**Saccharomyces cerevisiae SLT2 – Mitogen-activated protein kinase SLT2/MPK1**

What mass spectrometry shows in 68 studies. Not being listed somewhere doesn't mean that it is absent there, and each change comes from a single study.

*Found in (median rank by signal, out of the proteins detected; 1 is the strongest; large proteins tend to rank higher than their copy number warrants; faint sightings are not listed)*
• meiotic cells [#1100 of 2600 (1 study)]
• cultured cells [#1400 of 3400 (60 studies, middle half 1100 to 1800)]
• colonies [#1700 of 2500 (1 study)]

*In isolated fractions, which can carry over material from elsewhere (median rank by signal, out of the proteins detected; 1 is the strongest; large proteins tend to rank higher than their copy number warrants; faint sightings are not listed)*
• cultured cells, chromatin [#1100 of 4600 (1 study)]

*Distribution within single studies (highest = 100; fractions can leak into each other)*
• fractions of cultured cells: cytosol 100, 12,000 g pellet 33, 6,000 g pellet 30, 3,000 g pellet 22, down to 78,000 g pellet 12

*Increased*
• tunicamycin (4 h) vs untreated, in wild-type Saccharomyces cerevisiae cells grown in SCD medium: 3-fold (n=4)
• tunicamycin (2 h) vs untreated, in wild-type Saccharomyces cerevisiae cells grown in SCD medium: 1.5-fold (n=4)
• rpn4 deletion vs wild type, both untreated, in wild-type Saccharomyces cerevisiae cells grown in SCD medium: 1.6-fold (n=4)
• tunicamycin (4 h) vs untreated, in rpn4 deletion cells, in wild-type Saccharomyces cerevisiae cells grown in SCD medium: 1.7-fold (n=4)
• 42 °C for 30 min then recovery at 25 °C vs 25 °C, in soluble fraction of Saccharomyces cerevisiae cultures: 2.4-fold (n=3)
• 42 °C for 60 min vs 25 °C, Hsf1-depleted Msn2/4-deleted cells, in Saccharomyces cerevisiae cells: 3-fold (n=3)
• 37 °C for 60 min vs 25 °C, Hsf1-depleted Msn2/4-deleted cells, in Saccharomyces cerevisiae cells: 2.2-fold (n=3)
• Hsf1 depletion with Msn2/Msn4 deletion vs wild type, at 37 °C for 60 min, in Saccharomyces cerevisiae cells: 1.9-fold (n=3)
• 42 °C for 30 min vs 25 °C, control strain, in Saccharomyces cerevisiae anchor-away strain cells: 1.7-fold (n=3)
• 42 °C for 30 min vs 25 °C, Hsf1-depleted Msn2/4-deleted cells, in Saccharomyces cerevisiae anchor-away strain cells: 1.9-fold (n=3)
• PMR1 deletion vs wild type, in Saccharomyces cerevisiae cells grown on synthetic minimal glucose medium for 24 h: 1.3-fold (n=3)
• 8 mM DTT (2 h) vs untreated, in whole-cell homogenate of Saccharomyces cerevisiae (strain SSY122) cells grown in SCD medium: 3-fold (n=3)
• 2 ug/ml tunicamycin (3 h) vs untreated, in whole-cell homogenate of Saccharomyces cerevisiae (strain SSY122) cells grown in SCD medium: 3-fold (n=3)

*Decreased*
• 46 °C for 30 min vs 25 °C, in soluble fraction of Saccharomyces cerevisiae cultures: 27-fold (n=3)
• oleate vs glucose as carbon source, in whole cells of Saccharomyces cerevisiae strain BY4741: 2.2-fold (n=4)

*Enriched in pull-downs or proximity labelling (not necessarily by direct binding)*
• HA-PUB1 mutant N pull-down vs background control pull-down, in anti-HA pull-downs from Saccharomyces cerevisiae cell lysates: 2.1-fold (n=5)
• microcystin-LR beads (rapamycin-treated cells) vs empty beads, in pull-downs from Saccharomyces cerevisiae cell lysates: 3.6-fold (n=3)
• microcystin-LR beads (exponentially growing cells) vs empty beads, in pull-downs from Saccharomyces cerevisiae cell lysates: 4.3-fold (n=3)

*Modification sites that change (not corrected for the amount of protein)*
• S428 phosphorylation (Q00772): rapamycin for 1 h vs untreated, in npr1 deletion cells, in Saccharomyces cerevisiae cells grown in synthetic dextrose complete medium: 2.5-fold higher (n=3)
• T190 phosphorylation (Q00772): rapamycin for 1 h vs untreated, in npr1 deletion cells, in Saccharomyces cerevisiae cells grown in synthetic dextrose complete medium: 1.6-fold higher (n=3)
• T190 phosphorylation (Q00772): nitrogen starvation vs exponential growth, wild type, in Saccharomyces cerevisiae wild-type cells grown in synthetic dextrose complete medium: 3-fold lower (n=6)
• Y192 phosphorylation (Q00772): rim15 deletion vs wild type, both treated with rapamycin for 1 h, in Saccharomyces cerevisiae cells grown in synthetic dextrose complete medium: 3.9-fold higher (n=3)
• Y192 phosphorylation (Q00772): nitrogen starvation vs exponential growth, wild type, in Saccharomyces cerevisiae wild-type cells grown in synthetic dextrose complete medium: 8.9-fold lower (n=6)